## EFCAB13 – EF-hand calcium-binding domain-containing protein 13, Homo sapiens

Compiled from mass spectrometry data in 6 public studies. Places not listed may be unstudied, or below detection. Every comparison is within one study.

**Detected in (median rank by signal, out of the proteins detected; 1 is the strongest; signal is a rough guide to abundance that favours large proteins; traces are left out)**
• hCMEC/D3 cells	no. 930 of 3200 (1 study)
• nasal epithelium ALI culture	no. 2000 of 4300 (1 study)
• nasal epithelium ALI culture (Homo sapiens with Severe acute respiratory syndrome coronavirus 2)	no. 2100 of 4300 (1 study)

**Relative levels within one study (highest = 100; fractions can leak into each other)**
• Huh7 cells 100, HLE cells 85, SNU-182 cells 78, HuH-6 cells 77, down to PLC/PRF/5 cells 30
• PH5CM-LTb1 cells 100, Huh7 cells 81, PH5CH-LTm cells 78, HLE cells 69, down to PLC/PRF/5 cells 24

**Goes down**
• RMC-7977 (168 h) vs DMSO [human PANC-1 pancreatic cancer cells]: 1.6x (n=3)

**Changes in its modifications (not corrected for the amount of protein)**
• Y942 phosphorylation (Q8IY85): kinase-dead DYRK1A(K188R)-SFB vs wild-type DYRK1A-SFB overexpression [human RPE-1 retinal pigment epithelial cells]: 2.2x higher (n=4)